# TMEM185B Transmembrane protein 185B, Homo sapiens

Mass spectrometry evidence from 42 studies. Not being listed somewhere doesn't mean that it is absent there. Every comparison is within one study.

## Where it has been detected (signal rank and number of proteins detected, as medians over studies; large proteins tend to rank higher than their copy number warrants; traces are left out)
* fibroblasts (Homo sapiens with Human betaherpesvirus 5)  rank 1900 of 6900 (1 study)
* proximal tubular epithelial cells  rank 3300 of 6400 (1 study)
* Ewing sarcoma cells  rank 3600 of 7300 (1 study)
* iPSC-derived retinal pigment epithelium  rank 3700 of 7600 (1 study)
* MIA PaCa-2 cells  rank 3600 of 6800 (3 studies, 2500 to 3600)
* fibroblasts  rank 3900 of 7200 (2 studies, 3000 to 4700)
* Merkel cell carcinoma xenograft tumor (Homo sapiens with Mus musculus)  rank 4800 of 11000 (1 study)
* IMR-90 cells  rank 4300 of 7500 (1 study)
* SW620 cells  rank 4100 of 6800 (1 study)
* SW1463 cells  rank 4700 of 8600 (1 study)
* KM12C cells  rank 4200 of 6800 (1 study)
* HT-1080 cells  rank 4900 of 8900 (1 study)
* COR-L24 cells  rank 4900 of 8500 (1 study)
* HEK293T cells  rank 4200 of 6300 (1 study)
* MDA-MB-231 cells  rank 4700 of 7700 (3 studies, 4500 to 5000)
* KM12SM cells  rank 4500 of 6700 (1 study)
* MCF7 cells  rank 5300 of 8900 (1 study)
* HEK293 cells  rank 5500 of 9200 (2 studies, 3600 to 7400)
* A549 cells (Homo sapiens with Influenza A virus)  rank 5300 of 8600 (1 study)
* mesangial cells  rank 4800 of 6800 (1 study)
* Huh7 cells  rank 6400 of 11000 (1 study)
* SNU-C5 cells (Homo sapiens with Escherichia coli)  rank 6100 of 9100 (1 study)
* prefrontal cortex  rank 5900 of 8500 (1 study)
* ovarian tumor  rank 6100 of 8900 (1 study)

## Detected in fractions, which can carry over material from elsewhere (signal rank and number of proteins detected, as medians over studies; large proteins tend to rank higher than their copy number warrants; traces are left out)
* A549 cells, early endosomes (Homo sapiens with Influenza A virus)  rank 1200 of 7400 (1 study)
* A549 cells, late endosomes (Homo sapiens with Influenza A virus)  rank 1300 of 7200 (1 study)

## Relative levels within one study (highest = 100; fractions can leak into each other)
* fractions of HEK293T cells: REEP5-positive ER membrane vesicles 100, microsomes 61, whole 29

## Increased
* cultured human cells (FamC set); Torin plus ATR inhibitor vs Torin alone: 2.1x (n=4)
* cultured human cells (FamB set); Torin plus ATR inhibitor vs Torin alone: 1.8x (n=4)
* human HCT116 cells with auxin-inducible degron-tagged UPF1; auxin-induced UPF1 depletion (24 h) vs DMSO: 1.7x (n=4)
* human HEK293 cells; AOX expression in COX6B1 knockout vs COX6B1 knockout: 2.3x (n=3)
* human HT-29 colorectal adenocarcinoma cells; 50 µM mitragynine (24 h) vs DMSO vehicle: 2.8x (n=5)
* H9 human embryonic stem cells differentiating into induced neurons by NGN2 induction; day 1 vs day 0 of neuronal differentiation: 1.8x (n=2)
* H9 human embryonic stem cells differentiating into induced neurons by NGN2 induction; day 4 vs day 0 of neuronal differentiation: 1.4x (n=2)
* H9 human embryonic stem cells differentiating into induced neurons by NGN2 induction; day 6 vs day 0 of neuronal differentiation: 1.6x (n=2)
* H9 human embryonic stem cells differentiating into induced neurons by NGN2 induction; day 8 vs day 0 of neuronal differentiation: 1.9x (n=2); this study has 2 more such comparisons
* lysosomes isolated by Lyso-IP from human K562 CRISPRi cells (total lysosomal extract); MYLIP knockdown vs non-targeting control: 1.6x (n=3)
* lysosomes isolated by Lyso-IP from human K562 CRISPRi cells (total lysosomal extract); ATP6V1E1 knockdown vs non-targeting control: 3.3x (n=3)
* human MIA PaCa-2 pancreatic cancer cells; JPH203 plus MK-2206 vs JPH203 alone: 1.5x (n=3)
* human OCI-Ly18 diffuse large B cell lymphoma cells; DOT1L inhibitor plus EZH2 inhibitor vs DMSO: 2x (n=4)
* human OCI-Ly8 diffuse large B cell lymphoma cells; DOT1L inhibitor plus EZH2 inhibitor vs DMSO: 1.7x (n=4)

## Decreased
* human 1BR3-hTERT immortalized fibroblasts; 6 Gy irradiation (48 h) vs untreated, in PBRM1 knockout cells: 1.3x (n=2)
* human HEK293 cells; COX6B1 knockout vs wild type: 2.9x (n=3)
* human HEK293 cells; ATP5F1B knockout vs wild type: 1.6x (n=3)
* proliferative early-passage human IMR90 lung fibroblasts; Inflachromene (5 days) vs untreated: 2x (n=3)
* immortalized human KM155C25 skeletal muscle satellite cells; differentiation day 1 (24 h) vs proliferating myoblasts (day -1): 1.3x (n=3)
* immortalized human KM155C25 skeletal muscle satellite cells; differentiation day 2 (48 h) vs proliferating myoblasts (day -1): 1.3x (n=3)
* human LNCaP prostate cancer cells vs human RWPE-1 benign prostate epithelial cells; LNCaP prostate cancer cells vs benign RWPE-1 cells, both in MEM: 2.5x (n=3)
* human PaTu-8902 pancreatic cancer cells; 5 uM brequinar (24 h) vs DMSO: 1.3x (n=3)
* human PaTu-8902 pancreatic cancer cells; 500 nM brequinar (7 days) vs DMSO: 1.4x (n=3)
* human PaTu-8902 pancreatic cancer cells; 5 uM brequinar (7 days) vs DMSO: 1.7x (n=3)

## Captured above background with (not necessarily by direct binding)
* anti-FLAG pull-downs from human HaCaT keratinocytes expressing FLAG-tagged dengue virus envelope protein; wild-type envelope pull-down vs control pull-down: quantified only in HaCaT WT E (n=3)
* anti-FLAG pull-downs from human HaCaT keratinocytes expressing FLAG-tagged dengue virus envelope protein; E273T envelope pull-down vs control pull-down: quantified only in HaCaT E273T (n=3)
* GFP-Trap pull-downs from human HEK293 cells overexpressing EGFP-tagged constructs; EGFP-MAST1 truncation mast27 pull-down vs EGFP alone: quantified only in MAST1 trunc 27 (n=3)
* GFP-Trap pull-downs from human HEK293 cells overexpressing EGFP-tagged constructs; EGFP-MAST1 truncation mast116 pull-down vs EGFP alone: quantified only in MAST1 trunc 116 (n=3)
* probe-labelled, click-enriched proteins from human PANC-1 cells overexpressing ZDHHC15; ZDHHC15(Y184G) vs wild-type ZDHHC15, both labelled with 20-cPr probe: quantified only in Y184G mutant (n=4)

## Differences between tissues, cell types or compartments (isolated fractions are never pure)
* Homo sapiens foreskin fibroblasts; nuclear vs cytoplasmic fraction, mock-infected: 11x higher (n=3)
* human HEK293T cells expressing cleavable epitope-tagged REEP5; microsomes vs cell lysate: 2.1x higher (n=3)

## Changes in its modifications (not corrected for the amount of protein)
* S333 phosphorylation (Q9H7F4): human Jurkat T cells; activation for 6 h vs unstimulated: 1.6x higher (n=3)
* S333 phosphorylation (Q9H7F4): human OVCAR5 ovarian cancer cells; cisplatin for 24 h vs untreated, V5-CT45 cells: 1.9x lower (n=4)
* S333 phosphorylation (Q9H7F4): human RPE-1 retinal pigment epithelial cells; kinase-dead DYRK1A(K188R)-SFB vs wild-type DYRK1A-SFB overexpression: 1.5x higher (n=4)